Title: Protein abundance in human HuH-6 hepatoblastoma cells (1 to 243 of 8279)

HuH-6 is a human cell line derived from a hepatoblastoma, an embryonal liver tumour of childhood. Untreated cells were lysed whole and profiled by label-free data-independent mass spectrometry, with protein amounts estimated by iBAQ.

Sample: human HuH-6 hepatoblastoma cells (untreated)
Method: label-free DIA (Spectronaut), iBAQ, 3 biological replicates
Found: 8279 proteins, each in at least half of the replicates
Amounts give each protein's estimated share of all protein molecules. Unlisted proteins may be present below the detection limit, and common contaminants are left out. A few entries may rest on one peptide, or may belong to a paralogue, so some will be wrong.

1. H4C1, Histone H4 [P62805]	7.1%
2. ACTB, Actin, cytoplasmic 1 [P60709]	5.6%
3. KRT8, Keratin, type II cytoskeletal 8 [P05787]	2.9%
4. H3C15, Histone H3.2 [Q71DI3]	2.6%
5. EEF1A1, Elongation factor 1-alpha 1 [P68104]	1.9%
6. TUBB4B, Tubulin beta-4B chain [P68371]	1.6%
7. KRT18, Keratin, type I cytoskeletal 18 [P05783]	1.4%
8. GAPDH, Glyceraldehyde-3-phosphate dehydrogenase [P04406]	1.1%
9. ENO1, Alpha-enolase [P06733]	0.97%
10. PPIA, Peptidyl-prolyl cis-trans isomerase A [P62937]	0.96%
11. PFN1, Profilin-1 [P07737]	0.81%
12. H1-4, Histone H1.4 [P10412]	0.77%
13. HSP90AB1, Heat shock protein HSP 90-beta [P08238]	0.74%
14. NPM1, Nucleophosmin [P06748]	0.72%
15. PRDX1, Peroxiredoxin-1 [Q06830]	0.71%
16. HSPA8, Heat shock cognate 71 kDa protein [P11142]	0.68%
17. KRT19, Keratin, type I cytoskeletal 19 [P08727]	0.6%
18. GSTP1, Glutathione S-transferase P [P09211]	0.57%
19. HSPD1, 60 kDa heat shock protein, mitochondrial [P10809]	0.5%
20. HSPE1, 10 kDa heat shock protein, mitochondrial [P61604]	0.47%
21. RPS25, Small ribosomal subunit protein eS25 [P62851]	0.46%
22. HSPA5, Endoplasmic reticulum chaperone BiP [P11021]	0.44%
23. ANXA2, Annexin A2 [P07355]	0.43%
24. RPS28, Small ribosomal subunit protein eS28 [P62857]	0.42%
25. TUBA1B, Tubulin alpha-1B chain [P68363]	0.4%
26. RPS18, Small ribosomal subunit protein uS13 [P62269]	0.39%
27. RPS14, Small ribosomal subunit protein uS11 [P62263]	0.38%
28. CFL1, Cofilin-1 [P23528]	0.36%
29. RPL27, Large ribosomal subunit protein eL27 [P61353]	0.35%
30. RPL36, Large ribosomal subunit protein eL36 [Q9Y3U8]	0.35%
31. CKB, Creatine kinase B-type [P12277]	0.35%
32. PPIB, Peptidyl-prolyl cis-trans isomerase B [P23284]	0.34%
33. RAN, GTP-binding nuclear protein Ran [P62826]	0.33%
34. SLC2A3, Solute carrier family 2, facilitated glucose transporter member 3 [P11169]	0.33%
35. NME2, Nucleoside diphosphate kinase B [P22392]	0.33%
36. RPL22, Large ribosomal subunit protein eL22 [P35268]	0.32%
37. RPL13, Large ribosomal subunit protein eL13 [P26373]	0.32%
38. HNRNPA1, Heterogeneous nuclear ribonucleoprotein A1 [P09651]	0.31%
39. PKM, Pyruvate kinase PKM [P14618]	0.31%
40. RPS3, Small ribosomal subunit protein uS3 [P23396]	0.3%
41. RPSA, Small ribosomal subunit protein uS2 [P08865]	0.29%
42. PGAM1, Phosphoglycerate mutase 1 [P18669]	0.29%
43. EIF4A1, Eukaryotic initiation factor 4A-I [P60842]	0.29%
44. EIF5A, Eukaryotic translation initiation factor 5A-1 [P63241]	0.29%
45. RPS9, Small ribosomal subunit protein uS4 [P46781]	0.29%
46. MIF, Macrophage migration inhibitory factor [P14174]	0.27%
47. RPS13, Small ribosomal subunit protein uS15 [P62277]	0.27%
48. PEBP1, Phosphatidylethanolamine-binding protein 1 [P30086]	0.27%
49. RPL14, Large ribosomal subunit protein eL14 [P50914]	0.26%
50. RPL4, Large ribosomal subunit protein uL4 [P36578]	0.26%
51. YWHAB, 14-3-3 protein beta/alpha [P31946]	0.26%
52. LDHA, L-lactate dehydrogenase A chain [P00338]	0.26%
53. TPI1, Triosephosphate isomerase [P60174]	0.26%
54. RPL7A, Large ribosomal subunit protein eL8 [P62424]	0.25%
55. RPL23A, Large ribosomal subunit protein uL23 [P62750]	0.25%
56. ACTA2, Actin, aortic smooth muscle [P62736]	0.25%
57. RPL26, Large ribosomal subunit protein uL24 [P61254]	0.25%
58. RPL6, Large ribosomal subunit protein eL6 [Q02878]	0.25%
59. RPL27A, Large ribosomal subunit protein uL15 [P46776]	0.25%
60. RPL12, Large ribosomal subunit protein uL11 [P30050]	0.25%
61. RPS20, Small ribosomal subunit protein uS10 [P60866]	0.24%
62. RPL7, Large ribosomal subunit protein uL30 [P18124]	0.24%
63. NCL, Nucleolin [P19338]	0.24%
64. RPL18, Large ribosomal subunit protein eL18 [Q07020]	0.24%
65. RPL10A, Large ribosomal subunit protein uL1 [P62906]	0.23%
66. RPS8, Small ribosomal subunit protein eS8 [P62241]	0.23%
67. TUBB, Tubulin beta chain [P07437]	0.23%
68. ENO2, Gamma-enolase [P09104]	0.23%
69. RPLP0, Large ribosomal subunit protein uL10 [P05388]	0.22%
70. HNRNPA2B1, Heterogeneous nuclear ribonucleoproteins A2/B1 [P22626]	0.22%
71. RPL31, Large ribosomal subunit protein eL31 [P62899]	0.22%
72. HNRNPK, Heterogeneous nuclear ribonucleoprotein K [P61978]	0.22%
73. RPS15A, Small ribosomal subunit protein uS8 [P62244]	0.22%
74. PDIA3, Protein disulfide-isomerase A3 [P30101]	0.21%
75. MDH2, Malate dehydrogenase, mitochondrial [P40926]	0.21%
76. ALDOA, Fructose-bisphosphate aldolase A [P04075]	0.21%
77. RPS16, Small ribosomal subunit protein uS9 [P62249]	0.21%
78. HSP90AA1, Heat shock protein HSP 90-alpha [P07900]	0.21%
79. RPS3A, Small ribosomal subunit protein eS1 [P61247]	0.2%
80. ATP5F1B, ATP synthase F(1) complex subunit beta, mitochondrial [P06576]	0.2%
81. TUBB2A, Tubulin beta-2A chain [Q13885]	0.2%
82. AHCY, Adenosylhomocysteinase [P23526]	0.2%
83. RPS6, Small ribosomal subunit protein eS6 [P62753]	0.2%
84. EEF2, Elongation factor 2 [P13639]	0.2%
85. RPL35, Large ribosomal subunit protein uL29 [P42766]	0.2%
86. RPS17, Small ribosomal subunit protein eS17 [P08708]	0.2%
87. SRSF3, Serine/arginine-rich splicing factor 3 [P84103]	0.19%
88. RPL38, Large ribosomal subunit protein eL38 [P63173]	0.19%
89. SLC25A5, ADP/ATP translocase 2 [P05141]	0.19%
90. HNRNPC, Heterogeneous nuclear ribonucleoproteins C1/C2 [P07910]	0.19%
91. HSPA2, Heat shock-related 70 kDa protein 2 [P54652]	0.19%
92. RPL29, Large ribosomal subunit protein eL29 [P47914]	0.19%
93. RPS4X, Small ribosomal subunit protein eS4, X isoform [P62701]	0.19%
94. PSAT1, Phosphoserine aminotransferase [Q9Y617]	0.19%
95. RPS27L, Ribosomal protein eS27-like [Q71UM5]	0.19%
96. AGR2, Anterior gradient protein 2 homolog [O95994]	0.18%
97. RPLP2, Large ribosomal subunit protein P2 [P05387]	0.18%
98. PRDX6, Peroxiredoxin-6 [P30041]	0.18%
99. ATP5F1A, ATP synthase F(1) complex subunit alpha, mitochondrial [P25705]	0.18%
100. LGALS3, Galectin-3 [P17931]	0.17%
101. RPL23, Large ribosomal subunit protein uL14 [P62829]	0.17%
102. RPS19, Small ribosomal subunit protein eS19 [P39019]	0.17%
103. RPS21, Small ribosomal subunit protein eS21 [P63220]	0.17%
104. TKT, Transketolase [P29401]	0.17%
105. RACK1, Small ribosomal subunit protein RACK1 [P63244]	0.16%
106. EEF1D, Elongation factor 1-delta [P29692]	0.16%
107. TAGLN2, Transgelin-2 [P37802]	0.16%
108. GSTO1, Glutathione S-transferase omega-1 [P78417]	0.16%
109. RPS10, Small ribosomal subunit protein eS10 [P46783]	0.16%
110. RPL13A, Large ribosomal subunit protein uL13 [P40429]	0.16%
111. FSCN1, Fascin [Q16658]	0.16%
112. ERP29, Endoplasmic reticulum resident protein 29 [P30040]	0.16%
113. RDX, Radixin [P35241]	0.16%
114. EEF1G, Elongation factor 1-gamma [P26641]	0.15%
115. S100A10, Protein S100-A10 [P60903]	0.15%
116. P4HB, Protein disulfide-isomerase [P07237]	0.15%
117. PDLIM1, PDZ and LIM domain protein 1 [O00151]	0.15%
118. ANXA5, Annexin A5 [P08758]	0.15%
119. RPL11, Large ribosomal subunit protein uL5 [P62913]	0.15%
120. RPL5, Large ribosomal subunit protein uL18 [P46777]	0.15%
121. HNRNPU, Heterogeneous nuclear ribonucleoprotein U [Q00839]	0.15%
122. POTEI, POTE ankyrin domain family member I [P0CG38]	0.14%
123. RPL15, Large ribosomal subunit protein eL15 [P61313]	0.14%
124. SET, Protein SET [Q01105]	0.14%
125. RPL35A, Large ribosomal subunit protein eL33 [P18077]	0.14%
126. HSP90B1, Endoplasmin [P14625]	0.14%
127. ANXA4, Annexin A4 [P09525]	0.14%
128. RPL8, Large ribosomal subunit protein uL2 [P62917]	0.14%
129. VCP, Transitional endoplasmic reticulum ATPase [P55072]	0.14%
130. PGK1, Phosphoglycerate kinase 1 [P00558]	0.14%
131. RPS7, Small ribosomal subunit protein eS7 [P62081]	0.14%
132. FKBP1A, Peptidyl-prolyl cis-trans isomerase FKBP1A [P62942]	0.14%
133. RPS11, Small ribosomal subunit protein uS17 [P62280]	0.14%
134. YWHAE, 14-3-3 protein epsilon [P62258]	0.14%
135. RPL30, Large ribosomal subunit protein eL30 [P62888]	0.14%
136. RPL21, Large ribosomal subunit protein eL21 [P46778]	0.14%
137. RPL17, Large ribosomal subunit protein uL22 [P18621]	0.14%
138. RPL24, Large ribosomal subunit protein eL24 [P83731]	0.14%
139. PARK7, Parkinson disease protein 7 [Q99497]	0.13%
140. RPL34, Large ribosomal subunit protein eL34 [P49207]	0.13%
141. HMGB1, High mobility group protein B1 [P09429]	0.13%
142. YWHAZ, 14-3-3 protein zeta/delta [P63104]	0.12%
143. PCNA, Proliferating cell nuclear antigen [P12004]	0.12%
144. RPL10, Large ribosomal subunit protein uL16 [P27635]	0.12%
145. CTSD, Cathepsin D [P07339]	0.12%
146. PTMA, Prothymosin alpha [P06454]	0.12%
147. HNRNPH1, Heterogeneous nuclear ribonucleoprotein H [P31943]	0.12%
148. PHB1, Prohibitin 1 [P35232]	0.12%
149. EEF1B2, Elongation factor 1-beta [P24534]	0.12%
150. HNRNPA3, Heterogeneous nuclear ribonucleoprotein A3 [P51991]	0.12%
151. UBE2N, Ubiquitin-conjugating enzyme E2 N [P61088]	0.11%
152. NONO, Non-POU domain-containing octamer-binding protein [Q15233]	0.11%
153. HSPA6, Heat shock 70 kDa protein 6 [P17066]	0.11%
154. RAB1B, Ras-related protein Rab-1B [Q9H0U4]	0.11%
155. HSPA9, Stress-70 protein, mitochondrial [P38646]	0.11%
156. RAB7A, Ras-related protein Rab-7a [P51149]	0.11%
157. IDH1, Isocitrate dehydrogenase [NADP] cytoplasmic [O75874]	0.11%
158. ARF3, ADP-ribosylation factor 3 [P61204]	0.11%
159. HSPB1, Heat shock protein beta-1 [P04792]	0.11%
160. ST13, Hsc70-interacting protein [P50502]	0.11%
161. SNRPD3, Small nuclear ribonucleoprotein Sm D3 [P62318]	0.11%
162. UBE2V1, Ubiquitin-conjugating enzyme E2 variant 1 [Q13404]	0.11%
163. LRRC59, Leucine-rich repeat-containing protein 59 [Q96AG4]	0.11%
164. RPS2, Small ribosomal subunit protein uS5 [P15880]	0.1%
165. VDAC2, Non-selective voltage-gated ion channel VDAC2 [P45880]	0.1%
166. RPS29, Small ribosomal subunit protein uS14 [P62273]	0.1%
167. GDI2, Rab GDP dissociation inhibitor beta [P50395]	0.1%
168. PHB2, Prohibitin-2 [Q99623]	0.1%
169. PCBP2, Poly(rC)-binding protein 2 [Q15366]	0.1%
170. PGD, 6-phosphogluconate dehydrogenase, decarboxylating [P52209]	0.1%
171. RPS24, Small ribosomal subunit protein eS24 [P62847]	0.1%
172. RPL19, Large ribosomal subunit protein eL19 [P84098]	0.098%
173. CCT2, T-complex protein 1 subunit beta [P78371]	0.097%
174. LDHB, L-lactate dehydrogenase B chain [P07195]	0.097%
175. HNRNPD, Heterogeneous nuclear ribonucleoprotein D0 [Q14103]	0.097%
176. TALDO1, Transaldolase [P37837]	0.097%
177. CLIC1, Chloride intracellular channel protein 1 [O00299]	0.096%
178. FAU, Ubiquitin-like FUBI-ribosomal protein eS30 fusion protein [P62861]	0.096%
179. RPL9, Large ribosomal subunit protein uL6 [P32969]	0.095%
180. PDIA4, Protein disulfide-isomerase A4 [P13667]	0.095%
181. CCT3, T-complex protein 1 subunit gamma [P49368]	0.095%
182. RPL3, Large ribosomal subunit protein uL3 [P39023]	0.095%
183. SRSF1, Serine/arginine-rich splicing factor 1 [Q07955]	0.094%
184. SNRPD2, Small nuclear ribonucleoprotein Sm D2 [P62316]	0.093%
185. RPS12, Small ribosomal subunit protein eS12 [P25398]	0.093%
186. RPS5, Small ribosomal subunit protein uS7 [P46782]	0.092%
187. RPS23, Small ribosomal subunit protein uS12 [P62266]	0.092%
188. SERPINH1, Serpin H1 [P50454]	0.092%
189. DDT, D-dopachrome decarboxylase [P30046]	0.092%
190. CCT8, T-complex protein 1 subunit theta [P50990]	0.091%
191. RPS26, Small ribosomal subunit protein eS26 [P62854]	0.091%
192. FUS, RNA-binding protein FUS [P35637]	0.09%
193. RPL32, Large ribosomal subunit protein eL32 [P62910]	0.088%
194. SSBP1, Single-stranded DNA-binding protein, mitochondrial [Q04837]	0.087%
195. CYCS, Cytochrome c [P99999]	0.087%
196. XRCC6, X-ray repair cross-complementing protein 6 [P12956]	0.086%
197. SNRPE, Small nuclear ribonucleoprotein E [P62304]	0.086%
198. PRDX2, Peroxiredoxin-2 [P32119]	0.085%
199. SRSF2, Serine/arginine-rich splicing factor 2 [Q01130]	0.085%
200. DDX5, Probable ATP-dependent RNA helicase DDX5 [P17844]	0.084%
201. STIP1, Stress-induced-phosphoprotein 1 [P31948]	0.084%
202. LMNA, Prelamin-A/C [P02545]	0.083%
203. FLNA, Filamin-A [P21333]	0.083%
204. S100A11, Protein S100-A11 [P31949]	0.083%
205. ANXA6, Annexin A6 [P08133]	0.083%
206. SUB1, Activated RNA polymerase II transcriptional coactivator p15 [P53999]	0.083%
207. SRSF7, Serine/arginine-rich splicing factor 7 [Q16629]	0.082%
208. MACROH2A1, Core histone macro-H2A.1 [O75367]	0.081%
209. RPLP1, Large ribosomal subunit protein P1 [P05386]	0.08%
210. RPL28, Large ribosomal subunit protein eL28 [P46779]	0.08%
211. SFPQ, Splicing factor, proline- and glutamine-rich [P23246]	0.079%
212. PTGR1, Prostaglandin reductase 1 [Q14914]	0.079%
213. UGP2, UTP--glucose-1-phosphate uridylyltransferase [Q16851]	0.078%
214. HNRNPM, Heterogeneous nuclear ribonucleoprotein M [P52272]	0.078%
215. TPT1, Translationally-controlled tumor protein [P13693]	0.078%
216. MYH9, Myosin-9 [P35579]	0.077%
217. H1-5, Histone H1.5 [P16401]	0.077%
218. RPS15, Small ribosomal subunit protein uS19 [P62841]	0.077%
219. PHGDH, D-3-phosphoglycerate dehydrogenase [O43175]	0.077%
220. PLA2G12B, Group XIIB secretory phospholipase A2-like protein [Q9BX93]	0.077%
221. ETFB, Electron transfer flavoprotein subunit beta [P38117]	0.077%
222. DDX39B, Spliceosome RNA helicase DDX39B [Q13838]	0.077%
223. ANP32B, Acidic leucine-rich nuclear phosphoprotein 32 family member B [Q92688]	0.076%
224. CCT4, T-complex protein 1 subunit delta [P50991]	0.076%
225. ACTG1, Actin, cytoplasmic 2 [P63261]	0.076%
226. TUBB6, Tubulin beta-6 chain [Q9BUF5]	0.075%
227. SND1, Staphylococcal nuclease domain-containing protein 1 [Q7KZF4]	0.075%
228. TMA7, Translation machinery-associated protein 7 [Q9Y2S6]	0.074%
229. RPN1, Dolichyl-diphosphooligosaccharide--protein glycosyltransferase subunit 1 [P04843]	0.073%
230. CANX, Calnexin [P27824]	0.072%
231. ANXA3, Annexin A3 [P12429]	0.072%
232. PSMA7, Proteasome subunit alpha type-7 [O14818]	0.072%
233. NAP1L1, Nucleosome assembly protein 1-like 1 [P55209]	0.071%
234. RHOA, Transforming protein RhoA [P61586]	0.071%
235. ATIC, Bifunctional purine biosynthesis protein ATIC [P31939]	0.07%
236. PRDX5, Peroxiredoxin-5, mitochondrial [P30044]	0.07%
237. PABPC1, Polyadenylate-binding protein 1 [P11940]	0.069%
238. S100A6, Protein S100-A6 [P06703]	0.068%
239. YBX1, Y-box-binding protein 1 [P67809]	0.068%
240. TXN, Thioredoxin [P10599]	0.068%
241. H1-0, Histone H1.0 [P07305]	0.067%
242. G3BP1, Ras GTPase-activating protein-binding protein 1 [Q13283]	0.067%
243. PCBP1, Poly(rC)-binding protein 1 [Q15365]	0.066%

Keratins 8, 18 and 19 rank very high, in keeping with an epithelial liver origin. The glucose transporter SLC2A3 (GLUT3) and brain-type creatine kinase CKB are also among the abundant proteins.